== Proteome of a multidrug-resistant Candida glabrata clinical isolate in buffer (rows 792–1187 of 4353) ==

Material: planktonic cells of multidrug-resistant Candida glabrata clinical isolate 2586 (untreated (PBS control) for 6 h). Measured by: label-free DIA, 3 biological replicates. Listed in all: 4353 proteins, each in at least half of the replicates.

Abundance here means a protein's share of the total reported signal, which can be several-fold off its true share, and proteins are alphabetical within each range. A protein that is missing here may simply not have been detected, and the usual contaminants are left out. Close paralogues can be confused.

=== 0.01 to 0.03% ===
ADI1 (Acireductone dioxygenase) [Q6FME1]; AIM18 (Altered inheritance of mitochondria protein 18, mitochondrial) [Q6FW60]; AIM21 (Altered inheritance of mitochondria protein 21) [Q6FPQ4]; ALB1 (Ribosome biogenesis protein ALB1) [Q6FL80]; ANC1 (YEATS domain-containing protein) [Q6FJX8]; ARO1 (Pentafunctional AROM polypeptide) [Q6FIV4]; ARX1 (Probable metalloprotease ARX1) [Q6FL44]; ATG8 (Autophagy-related protein 8) [Q6FXR8]; ATP16 (ATP synthase subunit delta, mitochondrial) [Q6FWM5]; BFR2 (Protein BFR2) [Q6FSD4]; BRE5 (UBP3-associated protein BRE5) [Q6FWR9]; CAGL0A01848g (SED5-binding protein 3) [Q6FY14]; CAGL0A02629g (ADP-ribosylation factor-binding protein GGA2) [Q6FY23]; CAGL0A02816g (NADP-dependent oxidoreductase domain-containing protein) [Q6FY54]; CAGL0A02882g (YCII-related domain-containing protein) [Q6FY51]; CAGL0B00396g (MICOS complex subunit MIC10) [Q6FX67]; CAGL0B03993g (dihydroxy-acid dehydratase) [Q6FXQ1]; CAGL0B04037g (Peptidyl-prolyl cis-trans isomerase) [Q6FXP9]; CAGL0B04125g (DNA-directed RNA polymerases I and III subunit RPAC1) [Q6FXP6]; CAGL0B04499g (Dolichyl-diphosphooligosaccharide--protein glycosyltransferase subunit OST2) [Q6FXM9]; CAGL0B04565g (Uncharacterized protein) [Q6FXM6]; CAGL0C01221g (Translation initiation factor eIF2B subunit epsilon) [Q6FX17]; CAGL0C01595g (Imidazole glycerol phosphate synthase hisHF) [Q6FX00]; CAGL0C01815g (C2 NT-type domain-containing protein) [Q6FWZ0].
CAGL0C03201g (Vacuolar protein sorting-associated protein) [Q6FWS9]; CAGL0C05027g (Choline/carnitine acyltransferase domain-containing protein) [Q6FWK2]; CAGL0D00924g (Intracellular protein transport protein USO1) [Q6FWE0]; CAGL0D01100g (6-phosphofructo-2-kinase domain-containing protein) [Q6FWD2]; CAGL0D01342g (General negative regulator of transcription subunit 5) [Q6FWC1]; CAGL0D01364g (Uncharacterized protein) [Q6FWC0]; CAGL0D01782g (Attractin/MKLN-like beta-propeller domain-containing protein) [Q6FWA1]; CAGL0D02772g (Pre-mRNA-processing factor 19) [Q6FW58]; CAGL0D03300g (Ribosome maturation protein SDO1) [Q6FW34]; CAGL0D03564g (Protein phosphatase 1 regulatory subunit SDS22) [Q6FW24]; CAGL0D04026g (4-aminobutyrate aminotransferase) [Q6FW03]; CAGL0D05016g (Ribosomal RNA-processing protein 15) [Q6FVW5]; CAGL0D05896g (LsmAD domain-containing protein) [Q6FVS9]; CAGL0D06160g (Transcription elongation factor) [Q6FVS0]; CAGL0E00715g (Small ribosomal subunit protein mS35) [Q6FVM5]; CAGL0E00803g (SHSP domain-containing protein) [Q6FVM1]; CAGL0E02607g (GTP-binding protein YPT7) [Q6FVE2]; CAGL0E03267g (Protein phosphatase type 2A regulatory subunit RTS3) [Q6FVB3]; CAGL0E03289g (MIF4G domain-containing protein) [Q6FVB2]; CAGL0E05742g (Signal recognition particle subunit SRP72) [Q6FV06]; CAGL0E06270g (Transcription elongation factor 1 homolog) [Q6FUY2]; CAGL0F03663g (54S ribosomal protein L40, mitochondrial) [Q6FUG5]; CAGL0F04477g (Proteasome subunit beta type-6) [Q6FUC8]; CAGL0F05665g (Protein SLY1) [Q6FU77].
CAGL0F06039g (Transcriptional coactivator p15 (PC4) C-terminal domain-containing protein) [Q6FU60]; CAGL0F06061g (NADP-dependent oxidoreductase domain-containing protein) [Q6FU59]; CAGL0F07535g (Serine aminopeptidase S33 domain-containing protein) [Q6FTZ9]; CAGL0F07887g (T-complex protein 1 subunit alpha) [Q6FTY3]; CAGL0F08459g (methionine--tRNA ligase) [Q6FTV8]; CAGL0F08525g (Elongation factor methyltransferase 5) [Q6FTV5]; CAGL0G00396g (Uncharacterized protein) [Q6FTR2]; CAGL0G00660g (Nucleoporin NUP60) [Q6FTQ3]; CAGL0G02475g (Ubiquitin-like domain-containing protein) [Q6FTH4]; CAGL0G02849g (ULP1-interacting protein 4) [Q6FTF7]; CAGL0G03311g (Isoleucine--tRNA ligase, cytoplasmic) [Q6FTD7]; CAGL0G03443g (Importin N-terminal domain-containing protein) [Q6FTD1]; CAGL0G03707g (Arf-GAP domain-containing protein) [Q6FTB9]; CAGL0G03971g (Xaa-Pro aminopeptidase) [Q6FTA9]; CAGL0G06908g (T-complex protein 1 subunit gamma) [Q6FSY3]; CAGL0G07425g (AMP deaminase) [Q6FSW0]; CAGL0G07535g (Ribosome biogenesis regulatory protein) [Q6FSV5]; CAGL0G07931g (37S ribosomal protein S12, mitochondrial) [Q6FST7]; CAGL0G08690g (NADPH-dependent 1-acyldihydroxyacetone phosphate reductase) [Q6FSQ4]; CAGL0G09691g (Phosphoserine aminotransferase) [Q6FSL3]; CAGL0G09955g (Dolichol-phosphate mannosyltransferase subunit 1) [Q6FSK1]; CAGL0H00869g (Signal recognition particle subunit SRP68) [Q6FSF7]; CAGL0H03817g (Cysteine desulfurase, mitochondrial) [Q6FS34]; CAGL0H04191g (ATP synthase subunit J, mitochondrial) [Q6FS17].
CAGL0H04829g (TAFII28-like protein domain-containing protein) [Q6FRY9]; CAGL0H08800g (Protein PBDC1 homolog) [Q6FRG3]; CAGL0H10054g (SMP-30/Gluconolactonase/LRE-like region domain-containing protein) [Q6FRB0]; CAGL0I00748g (NADH:ubiquinone reductase (non-electrogenic)) [Q6FR58]; CAGL0I01188g (Septin-type G domain-containing protein) [Q6FR38]; CAGL0I01298g (aspartyl aminopeptidase) [Q6FR33]; CAGL0I02046g (NADP-dependent oxidoreductase domain-containing protein) [Q6FR04]; CAGL0I02376g (Nucleolar protein 19) [Q6FQY9]; CAGL0I02530g (Thiol-specific monooxygenase) [Q6FQY2]; CAGL0I03366g (Adenylate kinase isoenzyme 6 homolog) [Q6FQV0]; CAGL0I06270g (Cytochrome b-c1 complex subunit 8) [Q6FQH1]; CAGL0I06424g (Pyridoxamine 5'-phosphate oxidase N-terminal domain-containing protein) [Q6FQG4]; CAGL0I07579g (Tryptophan--tRNA ligase, cytoplasmic) [Q6FQB6]; CAGL0I07777g (Thioredoxin domain-containing protein) [Q6FQA7]; CAGL0I08195g (Guanine nucleotide-binding protein alpha-2 subunit) [Q6FQ90]; CAGL0I08305g (Choline/carnitine acyltransferase domain-containing protein) [Q6FQ85]; CAGL0I08547g (Uncharacterized protein) [Q6FQ74]; CAGL0I08635g (Transcription factor CBF/NF-Y/archaeal histone domain-containing protein) [Q6FQ70]; CAGL0I08965g (SH3 domain-containing protein) [Q6FQ58]; CAGL0I09009g (Histidinol-phosphatase) [Q6FQ56]; CAGL0J01353g (AAA+ ATPase domain-containing protein) [Q6FPS4]; CAGL0J01419g (Eisosome protein SEG1) [Q6FPS1]; CAGL0J03498g (Large ribosomal subunit protein mL49) [Q6FPI8]; CAGL0J03780g (Methyltransferase type 12 domain-containing protein) [Q6FPH5].
CAGL0J04070g (DNA-directed RNA polymerases I, II, and III subunit RPABC3) [Q6FPG2]; CAGL0J04554g (Aspartate aminotransferase) [Q6FPE0]; CAGL0J05038g (LOG family protein) [Q6FPB9]; CAGL0J05324g (S-formylglutathione hydrolase) [Q6FPA8]; CAGL0J05346g (RCC1-like domain-containing protein) [Q6FPA7]; CAGL0J06160g (Bud neck protein 5) [Q6FP70]; CAGL0J08206g (Protein BNI1) [Q6FNX9]; CAGL0J08635g (Vacuolar protein sorting-associated protein 21) [Q6FNW1]; CAGL0J08679g (C3H1-type domain-containing protein) [Q6FNV9]; CAGL0J09372g (Adenosine 5'-monophosphoramidase HNT1) [Q6FNS7]; CAGL0J10032g (Nucleolar protein 2) [Q6FNP8]; CAGL0J10450g (CRAL-TRIO domain-containing protein) [Q6FNM8]; CAGL0K00495g (Protein EAP1) [Q6FNE8]; CAGL0K02409g (ATP synthase subunit g, mitochondrial) [Q6FN64]; CAGL0K02827g (Uncharacterized protein) [Q6FN46]; CAGL0K05643g (G1-specific transcriptional repressor WHI5) [Q6FMS3]; CAGL0K06325g (Inner nuclear membrane protein SRC1) [Q6FMP6]; CAGL0K08844g (TauD/TfdA-like domain-containing protein) [Q6FMD9]; CAGL0K09064g (Rhodanese domain-containing protein) [Q6FMC9]; CAGL0K10230g (RNA polymerase-associated protein LEO1) [Q6FM80]; CAGL0K10516g (MICOS complex subunit MIC19) [Q6FM68]; CAGL0K11660g (SRP9 domain-containing protein) [Q6FM21]; CAGL0K11968g (3-hydroxyisobutyryl-CoA hydrolase) [Q6FM09]; CAGL0K11990g (Protein kinase domain-containing protein) [Q6FM08].
CAGL0K12958g (Enoyl reductase (ER) domain-containing protein) [Q6FLW4]; CAGL0L00157g (Uncharacterized protein) [B4UN41]; CAGL0L00957g (J domain-containing protein) [Q6FLS9]; CAGL0L01001g (General negative regulator of transcription subunit) [Q6FLS7]; CAGL0L01309g (UV excision repair protein RAD23) [Q6FLR4]; CAGL0L02233g (Large ribosomal subunit protein mL50) [Q6FLM7]; CAGL0L02651g (Dipeptidyl aminopeptidase A) [Q6FLK8]; CAGL0L02673g (Replication factor C subunit 1) [Q6FLK7]; CAGL0L02695g (GRIP domain-containing protein) [Q6FLK6]; CAGL0L03135g (Phospholipase) [Q6FLI6]; CAGL0L03289g (Uncharacterized protein) [Q6FLH9]; CAGL0L03806g (RRM domain-containing protein) [Q6FLF5]; CAGL0L03828g (Cytochrome b5 heme-binding domain-containing protein) [Q6FLF4]; CAGL0L04334g (37S ribosomal protein PET123, mitochondrial) [Q6FLD1]; CAGL0L05390g (Actin-related protein 2/3 complex subunit 4) [Q6FL85]; CAGL0L06446g (BTB domain-containing protein) [Q6FL39]; CAGL0L06490g (Prohibitin) [Q6FL37]; CAGL0L08272g (CCT-beta) [Q6FKV8]; CAGL0L09273g (Isocitrate lyase) [Q6FKR5]; CAGL0L10824g (54S ribosomal protein IMG1, mitochondrial) [Q6FKK6]; CAGL0L11044g (Serine hydrolase domain-containing protein) [Q6FKJ6]; CAGL0L11374g (Dihydroxyacetone kinase 1) [Q6FKI1]; CAGL0L11440g (Tricalbin-3) [Q6FKH9]; CAGL0L12936g (Mitochondrial import receptor subunit TOM70) [Q6FKB3].
CAGL0M00484g (Phosphoribosyltransferase domain-containing protein) [Q6FK78]; CAGL0M00874g (Sm domain-containing protein) [B4UN56]; CAGL0M01650g (Uncharacterized protein) [Q6FK28]; CAGL0M03399g (UBC core domain-containing protein) [Q6FJU9]; CAGL0M03795g (RRM domain-containing protein) [Q6FJT3]; CAGL0M05599g (glucan endo-1,3-beta-D-glucosidase) [Q6FJK5]; CAGL0M05973g (Nucleosome assembly protein) [Q6FJI8]; CAGL0M06325g (MADS-box domain-containing protein) [Q6FJH2]; CAGL0M07513g (Large ribosomal subunit protein mL44) [Q6FJB9]; CAGL0M08382g (Ribosomal protein/NADH dehydrogenase domain-containing protein) [Q6FJ84]; CAGL0M08954g (Uncharacterized protein) [Q6FJ59]; CAGL0M10439g (Trehalase) [Q6FIZ3]; CAP2 (F-actin-capping protein subunit beta) [Q6FQL7]; CCT4 (T-complex protein 1 subunit delta) [Q6FQT2]; CHS5 (Chitin biosynthesis protein CHS5) [Q6FTP7]; DHH1 (ATP-dependent RNA helicase DHH1) [Q6FQU5]; DOG2 (2-deoxyglucose-6-phosphate phosphatase 2) [Q6FW00]; DRE2 (Fe-S cluster assembly protein DRE2) [Q6FTJ8]; DTD1 (D-aminoacyl-tRNA deacylase) [Q6FT39]; FET3 (Iron transport multicopper oxidase FET3) [Q96WT3]; FMP52 (Protein FMP52, mitochondrial) [Q6FRC1]; GET3 (ATPase GET3) [Q6FKZ9]; GLM4 (Nucleoporin Nup159/Nup146 N-terminal domain-containing protein) [Q6FX15]; GLT1 (Glutamate synthase) [Q6FLS3].
HAS1 (ATP-dependent RNA helicase HAS1) [Q6FIL3]; HEM2 (Delta-aminolevulinic acid dehydratase) [O42768]; HIS1 (ATP phosphoribosyltransferase) [Q6FLT7]; HMT1 (Uncharacterized protein) [Q6FQN9]; HXT5 (Major facilitator superfamily (MFS) profile domain-containing protein) [Q6FY15]; INA17 (Inner membrane assembly complex subunit 17) [Q6FRU5]; LIP1 (Ceramide synthase subunit LIP1) [Q6FIK6]; MEF1 (Elongation factor G, mitochondrial) [Q6FUQ6]; MHR1 (Large ribosomal subunit protein mL67) [Q6FSD7]; MNP1 (54S ribosomal protein L12, mitochondrial) [Q6FS47]; MRT4 (Ribosome assembly factor mrt4) [Q6FJ04]; MSS116 (ATP-dependent RNA helicase MSS116, mitochondrial) [Q6FU81]; MT-II (Metallothionein-2) [P15114]; MZM1 (Mitochondrial zinc maintenance protein 1, mitochondrial) [Q6FT82]; NIP1 (Eukaryotic translation initiation factor 3 subunit C) [Q6FIJ6]; NTF2 (Nuclear transport factor 2) [Q6FRC6]; NUC1 (Endonuclease) [Q6FQG8]; PAN1 (Actin cytoskeleton-regulatory complex protein PAN1) [Q6FPQ7]; PEP1 (VPS10 domain-containing protein) [Q6FY13]; PHO88 (Inorganic phosphate transport protein PHO88) [Q6FLZ5]; PYC2 (Pyruvate carboxylase) [Q6FMM6]; RCN2 (Calcipressin-like protein) [Q6FPF8]; RPE1 (Ribulose-phosphate 3-epimerase) [Q6FL81]; RVB1 (RuvB-like helicase 1) [Q6FU78].
SAR1 (Small COPII coat GTPase SAR1) [Q6FUZ9]; SEC131 (Protein transport protein SEC13-1) [Q6FNV4]; SEC232 (Protein transport protein SEC23-2) [Q6FSI6]; SEC242 (Protein transport protein SEC24-2) [Q6FWD3]; SEC28 (Coatomer subunit epsilon) [Q6FIP0]; SEC65 (Signal recognition particle SEC65 subunit) [Q6FP52]; SHB17 (Sedoheptulose 1,7-bisphosphatase) [Q6FLH8]; SHE10 (Outer spore wall assembly protein SHE10) [Q6FQR7]; SLA2 (Uncharacterized protein) [Q6FP04]; SNQ2 (ABC multidrug transporter SNQ2) [Q6FQN3]; SPC34 (DASH complex subunit SPC34) [Q6FLI2]; SPT16 (FACT complex subunit SPT16) [Q6FWT4]; TRP5 (Tryptophan synthase) [Q6FXZ3]; URA7 (CTP synthase) [Q6FUD0]; URA9 (Dihydroorotate dehydrogenase (quinone), mitochondrial) [Q6SZS5]; YAP7 (BZIP domain-containing protein) [Q6FUR5]; YHB1 (nitric oxide dioxygenase) [Q6FL28]; YOR1 (Oligomycin resistance ATP-dependent permease YOR1) [Q6FTR9]; YPI1 (Type 1 phosphatases regulator YPI1) [Q6FUM5].

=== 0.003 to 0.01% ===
AIM24 (Altered inheritance of mitochondria protein 24, mitochondrial) [Q6FJ45]; BNA3 (Aminotransferase class I/classII large domain-containing protein) [Q6FPB5]; CAGL0A00803g (Uncharacterized protein) [Q6FXX7]; CAGL0A02387g (Manganese/iron superoxide dismutase C-terminal domain-containing protein) [Q6FY34]; CAGL0A04389g (COX assembly mitochondrial protein) [Q6FXT1]; CAGL0A04807g (PCI domain-containing protein) [Q6FXT9]; CAGL0B00418g (Peptidase M3A/M3B catalytic domain-containing protein) [Q6FX66]; CAGL0B00550g (Uncharacterized protein) [Q6FX60]; CAGL0B00814g (LAS seventeen-binding protein 5) [Q6FX90]; CAGL0B02255g (Small ribosomal subunit protein mS33) [Q6FXF9]; CAGL0B03333g (RNA polymerase II-associated protein 1) [Q6FXJ9]; CAGL0B04059g (Peroxisomal acyl-coenzyme A thioester hydrolase 1) [Q6FXP8]; CAGL0B04807g (RRM domain-containing protein) [Q6FXL6]; CAGL0C02453g (GTP-binding protein YPT31/YPT8) [Q6FWW1]; CAGL0C05511g (4-nitrophenylphosphatase) [Q6FWI0]; CAGL0D01826g (eIF-2-alpha kinase activator GCN1) [Q6FW99]; CAGL0D01958g (Succinate dehydrogenase cytochrome B subunit, mitochondrial) [Q6FW95]; CAGL0D02046g (COX assembly mitochondrial protein) [Q6FW91]; CAGL0D03674g ([NU+] prion formation protein 1) [Q6FW19]; CAGL0D04048g (V-type proton ATPase subunit F) [Q6FW02]; CAGL0D04070g (Transcriptional regulatory protein HAH1) [Q6FW01]; CAGL0D05478g (Transcription initiation factor IIF subunit alpha) [Q6FVU7]; CAGL0D06314g (MIF4G domain-containing protein) [Q6FVR4]; CAGL0E00517g (C2H2-type domain-containing protein) [Q6FVN4]; CAGL0E00935g (Transcription initiation factor TFIID subunit 10) [Q6FVL6]; CAGL0E01265g (PH domain-containing protein) [Q6FVK1]; CAGL0E02585g (HRDC domain-containing protein) [Q6FVE3]; CAGL0E03520g (RNase III domain-containing protein) [Q6FVA4]; CAGL0E03872g (Golgi SNAP receptor complex member 1) [Q6FV89]; CAGL0E04532g (Protein arginine N-methyltransferase SFM1) [Q6FV59].
CAGL0E04664g (ER membrane protein complex subunit 10) [Q6FV53]; CAGL0E04752g (UBC core domain-containing protein) [Q6FV50]; CAGL0E04796g (Glucosidase 2 subunit beta) [Q6FV48]; CAGL0E05830g (Ubiquinol-cytochrome c chaperone domain-containing protein) [Q6FV02]; CAGL0F00253g (Multifunctional tryptophan biosynthesis protein) [Q6FUV9]; CAGL0F00275g (Septin-type G domain-containing protein) [Q6FUV8]; CAGL0F00539g (T-complex protein 1 subunit epsilon) [Q6FUU7]; CAGL0F00627g (HTH La-type RNA-binding domain-containing protein) [Q6FUU3]; CAGL0F01727g (Exonuclease domain-containing protein) [Q6FUP7]; CAGL0F03267g (VASt domain-containing protein) [Q6FUI2]; CAGL0F04411g (Uncharacterized protein) [Q6FUD1]; CAGL0F04697g (Uncharacterized protein) [Q6FUB9]; CAGL0F07095g (Nuclear polyadenylated RNA-binding protein NAB2) [Q6FU17]; CAGL0F07931g (MICOS complex subunit) [Q6FTY1]; CAGL0G01100g (6-phosphofructo-2-kinase domain-containing protein) [Q6FTN5]; CAGL0G01430g (Leucine aminopeptidase 2) [Q6FTM0]; CAGL0G01452g (PRA1 family protein) [Q6FTL9]; CAGL0G02013g (Altered inheritance rate of mitochondria protein 29) [Q6FTJ5]; CAGL0G03685g (Uncharacterized protein) [Q6FTC0]; CAGL0G05401g (RRM domain-containing protein) [F2Z6C1]; CAGL0G05489g (Septin-type G domain-containing protein) [Q6FT45]; CAGL0G06798g (LSO1/LSO2 domain-containing protein) [Q6FSY8]; CAGL0G07205g (Large ribosomal subunit protein uL4m) [Q6FSX0]; CAGL0G07689g (Roc domain-containing protein) [Q6FSU8]; CAGL0G08129g (DNA mismatch repair protein) [Q6FSS8]; CAGL0G08250g (Methionine aminopeptidase) [Q6FSS2]; CAGL0G08272g (T-complex protein 1 subunit zeta) [Q6FSS1]; CAGL0H00418g (Methyltransferase domain-containing protein) [Q6FSH8]; CAGL0H01089g (Inositol-1-monophosphatase) [Q6FSE7]; CAGL0H02497g (Uncharacterized protein) [Q6FS90].
CAGL0H03619g (Uncharacterized protein) [Q6FS43]; CAGL0H03861g (RRM domain-containing protein) [Q6FS32]; CAGL0H04323g (ENTH domain-containing protein) [Q6FS11]; CAGL0H07755g (Uncharacterized protein) [Q6FRK9]; CAGL0H09108g (Uncharacterized protein) [Q6FRE9]; CAGL0H09812g (Protein SOK1) [Q6FRC0]; CAGL0H09944g (Probable quinone oxidoreductase) [Q6FRB5]; CAGL0I01804g (Large ribosomal subunit protein uL6m) [Q6FR15]; CAGL0I02090g (Kelch repeat-containing protein 1) [Q6FR02]; CAGL0I02706g (Large ribosomal subunit protein uL30m) [Q6FQX6]; CAGL0I02750g (Protein BZZ1) [Q6FQX4]; CAGL0I03036g (Large ribosomal subunit protein uL15/eL18 domain-containing protein) [Q6FQW1]; CAGL0I03410g (DNA ligase) [Q6FQU8]; CAGL0I04026g (Protein PBP4) [Q6FQS0]; CAGL0I04202g (Ran-specific GTPase-activating protein 30) [Q6FQR3]; CAGL0I04400g (RNA polymerase Rpb4/RPC9 core domain-containing protein) [Q6FQQ4]; CAGL0I05038g (protein-serine/threonine phosphatase) [Q6FQM5]; CAGL0I05098g (Protein transport protein Sec61 subunit beta) [B4UN15]; CAGL0I06963g (NGG1-interacting factor 3) [Q6FQE2]; CAGL0I09218g (RHO GTPase-activating protein RGD1) [Q6FQ47]; CAGL0I09306g (GTP-binding protein YPT10) [Q6FQ43]; CAGL0I10901g (Kinetochore protein SLK19) [Q6FPY1]; CAGL0J00473g (Proteasome-interacting protein CIC1) [Q6FPW2]; CAGL0J01155g (Protein CMS1) [Q6FPT3]; CAGL0J02838g (Small ribosomal subunit protein bS18m) [Q6FPL7]; CAGL0J05412g (CP-type G domain-containing protein) [Q6FPA4]; CAGL0J06468g (Uncharacterized protein) [Q6FP57]; CAGL0J06666g (Uncharacterized protein) [Q6FP49]; CAGL0J09548g (ARID domain-containing protein) [Q6FNS0]; CAGL0J11440g (Importin subunit alpha) [Q6FNI4].
CAGL0K00891g (ATP-dependent kinase TDA10) [Q6FND1]; CAGL0K01991g (SAM-dependent MTase RsmB/NOP-type domain-containing protein) [Q6FN82]; CAGL0K02717g (37S ribosomal protein MRP4, mitochondrial) [Q6FN51]; CAGL0K04323g (Uncharacterized protein) [Q6FMY1]; CAGL0K05335g (Actin-related protein 7) [Q6FMT7]; CAGL0K05687g (NADH:flavin oxidoreductase/NADH oxidase N-terminal domain-containing protein) [Q6FMS1]; CAGL0K06017g (GTP-binding protein YPT6) [Q6FMR0]; CAGL0K07986g (Signal recognition particle 54 kDa protein) [Q6FMH6]; CAGL0K08558g (glutamine--fructose-6-phosphate transaminase (isomerizing)) [Q6FMF1]; CAGL0L01067g (Protein PAR32) [Q6FLS4]; CAGL0L02365g (Dolichyl-diphosphooligosaccharide--protein glycosyltransferase subunit WBP1) [Q6FLM1]; CAGL0L02799g (DNA-directed RNA polymerases I, II, and III subunit RPABC5) [B4UN44]; CAGL0L03542g (Large ribosomal subunit protein bL21m) [Q6FLG7]; CAGL0L04312g (proteasome endopeptidase complex) [Q6FLD2]; CAGL0L06182g (Protein phosphatase PP2A regulatory subunit B) [Q6FL50]; CAGL0L07238g (PCI domain-containing protein) [Q6FL02]; CAGL0L07370g (UDP-N-acetylglucosamine diphosphorylase) [Q6FKZ6]; CAGL0L08602g (DHHA2 domain-containing protein) [Q6FKU4]; CAGL0L08734g (37S ribosomal protein S16, mitochondrial) [Q6FKT9]; CAGL0L10208g (Flavoprotein domain-containing protein) [Q6FKN2]; CAGL0L11550g (non-specific serine/threonine protein kinase) [Q6FKH4]; CAGL0L12254g (Glutamate pyruvate transaminase) [Q6FKE3]; CAGL0L13024g (AD domain-containing protein) [Q6FKA9]; CAGL0M00220g (Dolichyl-phosphate-mannose--protein mannosyltransferase) [Q6FK90]; CAGL0M01100g (37S ribosomal protein S28, mitochondrial) [Q6FK52]; CAGL0M03333g (Enhancer of mRNA-decapping protein 3) [Q6FJV2]; CAGL0M03531g (Coatomer subunit gamma) [Q6FJU5]; CAGL0M04763g (AMMECR1 domain-containing protein) [Q6FJN9]; CAGL0M04829g (rRNA biogenesis protein RRP5) [Q6FJN7]; CAGL0M08162g (Protein CASP) [Q6FJ94].
CAGL0M08250g (Zinc-regulated transporter 3) [Q6FJ90]; CAGL0M10637g (54S ribosomal protein L50, mitochondrial) [Q6FIY5]; CAGL0M11770g (UDENN domain-containing protein) [Q6FIU1]; CAGL0M12122g (Ribosome-interacting GTPase 1) [Q6FIS5]; CAGL0M12617g (RanBD1 domain-containing protein) [Q6FIQ3]; CCS1 (Superoxide dismutase 1 copper chaperone) [Q6FU61]; CRH1 (Crh-like protein) [Q6FSM3]; CYB2 (L-lactate dehydrogenase (cytochrome)) [Q6FM61]; DAP1 (Cytochrome b5 heme-binding domain-containing protein) [Q6FUH0]; DBP5 (ATP-dependent RNA helicase DBP5) [Q6FKN8]; DYS1 (Deoxyhypusine synthase) [Q6FRN2]; END3 (Actin cytoskeleton-regulatory complex protein END3) [Q6FP98]; ERG26 (Sterol-4-alpha-carboxylate 3-dehydrogenase ERG26, decarboxylating) [Q6FTQ4]; ERV25 (Endoplasmic reticulum vesicle protein 25) [Q6FRZ3]; GAL83 (Association with the SNF1 complex (ASC) domain-containing protein) [Q6FY65]; GAS1 (1,3-beta-glucanosyltransferase) [Q6FTR7]; GEM1 (Mitochondrial Rho GTPase 1) [Q6FIR8]; GYP7 (GTPase-activating protein GYP7) [Q6FWI1]; HAM1 (Inosine triphosphate pyrophosphatase) [Q6FUV2]; HMG1 (3-hydroxy-3-methylglutaryl coenzyme A reductase) [Q6FKH6]; HXT4/6/7 (Major facilitator superfamily (MFS) profile domain-containing protein) [Q6FY41]; ILV1 (Threonine dehydratase) [Q6FQM1]; ISW1 (ISWI chromatin-remodeling complex ATPase ISW1) [Q6FWZ6]; JIP5 (WD repeat-containing protein JIP5) [Q6FQG2]; LYS21 (homocitrate synthase) [Q6FNT3]; LYS9 (Saccharopine dehydrogenase) [Q6FWR8]; MAP2 (Methionine aminopeptidase 2) [Q6FTC2]; MET13 (MTHFR SAM-binding regulatory domain-containing protein) [Q6FU20]; MRPS9 (Small ribosomal subunit protein uS9m) [Q6FL25]; MYO3 (Myosin-3) [Q6FMJ3].
NCP1 (NADPH--cytochrome P450 reductase) [Q6FVZ9]; NFU1 (Scaffold protein Nfu/NifU N-terminal domain-containing protein) [Q6FLP4]; NIT3 (CN hydrolase domain-containing protein) [Q6FTN0]; NOG2 (Nucleolar GTP-binding protein 2) [Q6FWS1]; NOP7 (Pescadillo homolog) [Q6FSU1]; NTE1 (Lysophospholipase NTE1) [Q6FKJ1]; PAM16 (Mitochondrial import inner membrane translocase subunit TIM16) [Q6FT88]; PAM18 (Mitochondrial import inner membrane translocase subunit TIM14) [Q6FPU1]; PEX14 (Peroxisomal membrane protein PEX14) [Q6FV35]; RNY1 (Ribonuclease T2-like) [Q6FP42]; RPB1 (DNA-directed RNA polymerase subunit) [Q6FQS9]; RPB5 (DNA-directed RNA polymerases I, II, and III subunit RPABC1) [Q6FQA6]; RPD3 (Histone deacetylase) [Q6FXA7]; RPH1 (DNA damage-responsive transcriptional repressor RPH1) [Q6FKG0]; RPN1 (26S proteasome regulatory subunit RPN1) [Q6FPV6]; RPN10 (VWFA domain-containing protein) [Q6FKU5]; RSA3 (Ribosome assembly protein 3) [Q6FX31]; RSM25 (Small ribosomal subunit protein mS23) [Q6FVZ7]; SDS23 (Protein SDS23) [Q6FMN0]; SEC26 (Coatomer subunit beta) [Q6FM46]; SER2 (phosphoserine phosphatase) [Q6FND4]; SNF7 (Vacuolar-sorting protein SNF7) [Q6FW96]; TDA2 (Topoisomerase I damage affected protein 2) [Q6FPK1]; THI6 (Thiamine phosphate synthase/TenI domain-containing protein) [Q6FV03]; TIM50 (Mitochondrial import inner membrane translocase subunit TIM50) [Q6FRX4]; TIM9 (Mitochondrial import inner membrane translocase subunit TIM9) [Q6FRT3]; TMA22 (Translation machinery-associated protein 22) [Q6FXQ4]; URA3 (Orotidine 5'-phosphate decarboxylase) [P33283]; UTR2 (Crh-like protein) [Q6FWX2]; YAP3b (BZIP domain-containing protein) [Q6FJ09].
YKT6 (Synaptobrevin homolog YKT6) [Q6FW27]; YOP1 (Protein YOP1) [Q6FMU3]; YPD1 (Phosphorelay intermediate protein YPD1) [Q6FMV2]; YPS5 (Peptidase A1 domain-containing protein) [Q6FVH8]; YPS7 (Peptidase A1 domain-containing protein) [Q6FY32].